# FRYL (Protein furry homolog-like) in Homo sapiens [O94915] (entries 1 to 203 of 610)

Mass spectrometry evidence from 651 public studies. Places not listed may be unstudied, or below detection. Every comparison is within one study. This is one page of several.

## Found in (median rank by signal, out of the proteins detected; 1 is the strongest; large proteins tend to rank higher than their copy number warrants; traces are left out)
  LM2 cells | rank 240 of 7400 (1 study)
  D283 Med cells | rank 750 of 9600 (1 study)
  NCI-H1568 cells | rank 670 of 7200 (1 study)
  MDA-MB-231-LM2 cells | rank 600 of 5600 (1 study)
  GSC456 glioblastoma stem cells | rank 690 of 7000 (1 study)
  THP-1 macrophages (Homo sapiens with Vaccinia virus) | rank 750 of 7200 (1 study)
  giant cell tumor of bone cells | rank 760 of 7000 (1 study)
  osteosarcoma cells | rank 780 of 7100 (1 study)
  CHME3 cells | rank 590 of 3800 (1 study)
  1BR3-hTERT cells | rank 820 of 7400 (1 study)
  JJN-3 cells | rank 900 of 8400 (1 study)
  ARPE-19 cells | rank 920 of 8300 (1 study)
  cultured breast cell line | rank 850 of 6900 (1 study)
  bone marrow mesenchymal stem cells | rank 900 of 7100 (1 study)
  T2 cells | rank 750 of 4700 (1 study)
  NCI-H929 cells | rank 1000 of 8500 (1 study)
  KM12C cells | rank 940 of 6800 (1 study)
  KM12SM cells | rank 940 of 6700 (1 study)
  A-498 cells | rank 1000 of 7400 (1 study)
  HFFF2 cells (Homo sapiens with Human betaherpesvirus 5) | rank 970 of 6800 (1 study)
  OCI-Ly1 cells | rank 1100 of 7900 (1 study)
  SW1710 cells | rank 610 of 2500 (1 study)
  soleus muscle | rank 970 of 5800 (1 study)
  NALM-6 cells | rank 1200 of 8100 (1 study)
  head and neck squamous cell carcinoma tumor | rank 1300 of 9200 (1 study)
  liver sinusoidal endothelial cells | rank 1100 of 6800 (1 study)
  SNU-423 cells | rank 1100 of 6600 (1 study)
  kidney tubular epithelial cells | rank 1400 of 9200 (1 study)
  KBM-7 cells | rank 1300 of 7500 (1 study)
  SK-BR-3 cells | rank 1100 of 5600 (1 study)
  T-ALL cells | rank 1300 of 7500 (1 study)
  MEL202 R625G-DEG cells | rank 1300 of 7900 (1 study)
  BJ-5ta cells | rank 1200 of 6400 (1 study)
  TIG-3 cells | rank 1200 of 6700 (1 study)
  HFFF-TERT fibroblasts (Homo sapiens with human cytomegalovirus) | rank 1200 of 5800 (1 study)
  osteoblasts | rank 1300 of 7100 (1 study)
  peripheral blood mononuclear cells | rank 1200 of 6100 (4 studies, 1000 to 3900)
  bone marrow mesenchymal progenitor cells | rank 940 of 3500 (1 study)
  SaOS-2 cells | rank 1300 of 7000 (1 study)
  fibroblasts (Homo sapiens with human cytomegalovirus) | rank 1300 of 6600 (1 study)
  CD34+ hematopoietic stem/progenitor cells | rank 1400 of 7000 (1 study)
  fibroblasts (Homo sapiens with Murine respirovirus) | rank 1500 of 7300 (1 study)
  GAMG cells | rank 1400 of 7000 (2 studies, 1200 to 1700)
  HFFF-TERT fibroblasts (Homo sapiens with Vaccinia virus) | rank 1400 of 6900 (2 studies, 1100 to 1700)
  SCaBER cells | rank 1300 of 5400 (1 study)
  HFFF-TERT fibroblasts | rank 1500 of 6900 (2 studies, 1100 to 1800)
  endothelial cells | rank 1200 of 4300 (1 study)
  H1299 cells | rank 1500 of 7300 (3 studies, 1300 to 2500)
  blood platelets | rank 1100 of 3700 (2 studies, 760 to 1400)
  RC-K8 cells | rank 1600 of 7800 (1 study)
  EOL-1 cells | rank 1400 of 5900 (1 study)
  Panc 10.05 cells | rank 1400 of 5500 (1 study)
  HT-1080 cells | rank 1700 of 8200 (3 studies, 1300 to 2700)
  glioma stem cells | rank 1600 of 7000 (3 studies, 1500 to 1800)
  naive T cells | rank 1400 of 5400 (1 study)
  MCF7 and T47D cells | rank 1600 of 7400 (1 study)
  CD8+ CAR-T cells | rank 1500 of 6400 (1 study)
  CD4+CCR6+ T cells | rank 1400 of 5000 (1 study)
  stem cell-derived cardiomyocyte aggregates | rank 1200 of 4000 (1 study)
  memory T cells | rank 1400 of 5500 (1 study)
  PNT1A cells | rank 1400 of 5300 (1 study)
  lung microvascular endothelial cells | rank 1400 of 4600 (1 study)
  HPAC cells | rank 1600 of 6100 (1 study)
  iPSC-derived neural cells | rank 1900 of 8300 (1 study)
  organotypic epidermis | rank 1700 of 6700 (1 study)
  low-grade serous ovarian cancer cells | rank 1200 of 3400 (1 study)
  mesenchymal stem cells | rank 1700 of 6900 (2 studies, 1600 to 1900)
  ovarian clear cell carcinoma cells | rank 1600 of 6100 (1 study)
  HCCLM3 cells | rank 1600 of 5800 (1 study)
  EBC-1 cells | rank 1800 of 7100 (1 study)
  iPSC-derived astrocytes (Homo sapiens with JC polyomavirus) | rank 1800 of 7600 (1 study)
  cultured cancer cells | rank 2000 of 8300 (1 study)
  HFF-1 cells (Homo sapiens with Human betaherpesvirus 5) | rank 1500 of 5100 (1 study)
  BxPC-3 cells | rank 1300 of 3400 (2 studies)
  MDA-MB-231 cells | rank 1700 of 5700 (20 studies, middle half 1400 to 2300)
  oral squamous cell carcinoma | rank 1500 of 4600 (1 study)
  MOLT-4 cells | rank 1700 of 5600 (2 studies, 1600 to 1700)
  placenta barrier model | rank 1900 of 7000 (1 study)
  EGI-1 cells | rank 1700 of 5800 (1 study)
  MelJuSo cells | rank 1900 of 6700 (1 study)
  melanoma | rank 2000 of 7400 (2 studies, 1300 to 2600)
  RT-112 cells | rank 1200 of 2600 (1 study)
  cardiac endothelial cells | rank 2100 of 8400 (1 study)
  SET-2 cells | rank 1800 of 5900 (1 study)
  intestinal epithelial cell monolayers | rank 1700 of 5500 (1 study)
  cancer-associated fibroblasts | rank 1900 of 6700 (2 studies, 1200 to 2700)
  HL-60 cells | rank 1800 of 5700 (3 studies, 1000 to 2300)
  endothelial colony forming cells | rank 2100 of 8300 (1 study)
  1321N1 cells | rank 2400 of 11000 (1 study)
  Kasumi-1 cells | rank 1700 of 5200 (2 studies)
  prostate cancer organoids | rank 2000 of 7100 (1 study)
  dermal microvascular endothelial cells | rank 2000 of 6700 (2 studies, 310 to 3600)
  THP-1 macrophages | rank 1400 of 3200 (3 studies, 810 to 1800)
  pleura | rank 1800 of 5500 (1 study)
  U-87 MG cells | rank 2100 of 7400 (3 studies, 1100 to 3000)
  U1 cells (Homo sapiens with Human immunodeficiency virus 1) | rank 1900 of 6400 (1 study)
  LP-1 cells | rank 2200 of 8100 (1 study)
  blood outgrowth endothelial cells | rank 2200 of 8300 (1 study)
  U-937 cells | rank 1900 of 6100 (4 studies, 720 to 3000)
  liver endothelial cells | rank 2200 of 8400 (1 study)
  differentiated neural progenitor cells | rank 1900 of 5900 (1 study)
  NB1 cells | rank 2200 of 8300 (2 studies, 900 to 3600)
  granulosa cells | rank 1700 of 4600 (3 studies, 510 to 2500)
  LS180 cells | rank 2500 of 11000 (1 study)
  SKM-1 cells | rank 1900 of 6000 (1 study)
  AML cells | rank 1900 of 6200 (2 studies, 800 to 3100)
  SD-1 cells | rank 1900 of 5700 (1 study)
  hTERT RPE-1 cells | rank 2100 of 7100 (3 studies, 520 to 2200)
  colon goblet cells | rank 2100 of 6800 (1 study)
  HFFF-TERT fibroblasts (Homo sapiens with Human betaherpesvirus 5) | rank 2100 of 7000 (2 studies, 1300 to 2900)
  iPSC-derived neuronal cells | rank 2200 of 7600 (1 study)
  kidney endothelial cells | rank 2300 of 8500 (1 study)
  ML-2 cells | rank 1900 of 5800 (1 study)
  MM6 cells | rank 1900 of 5900 (1 study)
  brain endothelial cells | rank 2300 of 8500 (1 study)
  OPM-2 cells | rank 2300 of 8100 (1 study)
  H460 cells | rank 2100 of 6500 (1 study)
  MDA-MB-468 cells | rank 1900 of 5600 (5 studies, 620 to 2200)
  U2OS cells | rank 2100 of 6400 (15 studies, middle half 1200 to 2400)
  OKF6/TERT1 cells | rank 1700 of 4100 (1 study)
  Hep3B2.1-7 cells | rank 2100 of 6600 (1 study)
  bone marrow reticulocytes | rank 1100 of 1700 (1 study)
  breast tumor | rank 2100 of 6700 (1 study)
  lymphoma cell lines | rank 2500 of 9100 (1 study)
  HFFF2 cells | rank 2100 of 6700 (1 study)
  WM239A cells | rank 2200 of 7200 (1 study)
  lung endothelial cells | rank 2400 of 8500 (1 study)
  Mono-Mac-6 cells | rank 2000 of 6000 (1 study)
  DU145 cells | rank 2100 of 6200 (2 studies, 1500 to 2700)
  bronchial epithelial cells | rank 2000 of 5500 (1 study)
  PL-21 cells | rank 2000 of 5700 (1 study)
  white matter | rank 1700 of 4000 (2 studies, 670 to 2700)
  dermal lymphatic endothelial cells | rank 1800 of 4600 (1 study)
  umbilical vein endothelial cells | rank 2100 of 5900 (3 studies, 2000 to 3400)
  143B cells | rank 1800 of 4500 (1 study)
  THP-1 cells (Homo sapiens with Semliki Forest virus) | rank 1900 of 4900 (1 study)
  iPSC-derived astrocytes | rank 2200 of 6800 (4 studies, 1800 to 3300)
  Ramos cells | rank 2000 of 5500 (4 studies, 790 to 2600)
  OECM-1 cells | rank 2200 of 6700 (1 study)
  N/TERT keratinocytes | rank 1900 of 4700 (1 study)
  keratinocytes | rank 1800 of 4200 (3 studies, 1700 to 1800)
  SNU-C5 cells (Homo sapiens with Escherichia coli) | rank 2600 of 9100 (1 study)
  T47D cells | rank 2100 of 5600 (5 studies, 1100 to 4100)
  Calu-3 cells (Homo sapiens with Severe acute respiratory syndrome coronavirus 2) | rank 2400 of 7400 (3 studies, 1300 to 4300)
  HUVEC | rank 2400 of 7500 (4 studies, 1900 to 3500)
  SUM159PT cells | rank 2200 of 6000 (4 studies, 680 to 2900)
  hepatic stellate cells | rank 2200 of 6400 (1 study)
  HEK293 Flp-In cells | rank 2600 of 8400 (1 study)
  cancer cell lines | rank 2300 of 6900 (2 studies, 900 to 3800)
  activated CD4+ T cells | rank 1700 of 3400 (1 study)
  bronchial epithelial cells (Homo sapiens with Severe acute respiratory syndrome coronavirus 2) | rank 2100 of 5400 (1 study)
  MIA PaCa-2 cells | rank 2200 of 6100 (7 studies, 1000 to 3600)
  HCT-15 cells | rank 2100 of 5400 (1 study)
  AsPC-1 cells | rank 2300 of 6700 (1 study)
  SeAx cells | rank 1700 of 3500 (1 study)
  BT-20 cells | rank 2600 of 8100 (1 study)
  OVCAR-8 cells | rank 2300 of 6300 (2 studies, 1400 to 3100)
  bronchial epithelial cells (Homo sapiens with Severe acute respiratory syndrome-related coronavirus) | rank 2100 of 5400 (1 study)
  thyroid | rank 1300 of 1900 (1 study)
  skin | rank 2100 of 5200 (3 studies, 2000 to 3200)
  ME-1 cells | rank 2200 of 5800 (1 study)
  aortic endothelial cells | rank 2300 of 6100 (2 studies, 2100 to 2400)
  CFPAC-1 cells | rank 1300 of 2100 (1 study)
  colon organoids | rank 2100 of 5400 (2 studies, 1000 to 3200)
  iPSC-derived retinal pigment epithelium | rank 2500 of 7600 (1 study)
  SNU-C5 cells | rank 2600 of 8000 (1 study)
  SQ20B cells | rank 1700 of 3200 (1 study)
  SK-MEL-28 cells | rank 3000 of 11000 (1 study)
  BT-549 cells | rank 2500 of 7000 (3 studies, 2000 to 2800)
  UM-UC-3 cells | rank 1900 of 4100 (2 studies, 630 to 3200)
  brain microvascular endothelial cells | rank 2100 of 4900 (5 studies, 1700 to 2800)
  synovial membrane | rank 2500 of 7000 (1 study)
  SK-OV-3 cells | rank 2100 of 4900 (2 studies, 1400 to 2800)
  glioblastoma cells | rank 2600 of 7200 (3 studies, 1200 to 2700)
  iPSC-derived microglia | rank 2500 of 6700 (2 studies, 1300 to 3600)
  MOLM-13 cells | rank 2600 of 7600 (2 studies, 1800 to 3400)
  HEL92.1.7 cells | rank 2300 of 5800 (1 study)
  anterior lens capsule | rank 2200 of 5500 (1 study)
  induced regulatory T cells | rank 1800 of 3500 (1 study)
  blood neutrophils | rank 1900 of 3900 (6 studies, 1100 to 2200)
  NB4 cells | rank 2400 of 6000 (1 study)
  HBEC3-KT cells | rank 2100 of 4600 (1 study)
  JSQ-3 cells | rank 1700 of 3300 (1 study)
  glioblastoma stem cells | rank 1800 of 3400 (1 study)
  T cells | rank 2100 of 4800 (4 studies, 1800 to 2200)
  U251 cells | rank 2500 of 6600 (2 studies, 1400 to 3600)
  TEX cells | rank 2500 of 6800 (1 study)
  mesangial cells | rank 2600 of 6800 (1 study)
  Jurkat cells | rank 2600 of 6800 (11 studies, middle half 2300 to 3300)
  DKFZ-BT40 cells | rank 2300 of 5600 (1 study)
  colon | rank 2100 of 4400 (3 studies, 1800 to 2100)
  HMy2.C1R cells | rank 2700 of 7700 (1 study)
  MCF10A cells | rank 2700 of 7300 (4 studies, 780 to 3800)
  SW1990 cells | rank 2600 of 7000 (1 study)
  HFE145 cells | rank 1500 of 2400 (1 study)
  cholangiocytes | rank 2800 of 7500 (1 study)
  HCT116 cells | rank 2600 of 6700 (17 studies, middle half 2400 to 3000)
  PLB-985 cells | rank 2500 of 5900 (1 study)
  HaCaT cells | rank 2900 of 8400 (3 studies, 2900 to 3700)
  OCI-AML5 cells | rank 2500 of 5900 (1 study)
  H441 cells | rank 2800 of 7700 (2 studies, 2300 to 3400)
  OCI-AML2 cells | rank 2300 of 5200 (2 studies, 1900 to 2700)
  A375 cells | rank 2500 of 6200 (10 studies, middle half 2300 to 3400)